TPIS_0 – Triosephosphate isomerase_ cytosolic in Zea mays

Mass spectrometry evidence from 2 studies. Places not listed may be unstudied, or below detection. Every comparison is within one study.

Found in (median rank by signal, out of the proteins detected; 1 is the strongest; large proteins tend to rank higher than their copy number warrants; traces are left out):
• callus; rank 50 of 1400 (1 study)
• embryo; rank 100 of 1700 (1 study)
• leaf (Zea mays with Bipolaris maydis); rank 210 of 680 (1 study)

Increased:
• callus induced in culture from immature zygotic embryos of maize Tuxpeño VS-535 vs immature zygotic embryos of maize Tuxpeño VS-535; callus induced from immature embryo (one month) vs immature embryo: 1.5× (n=3)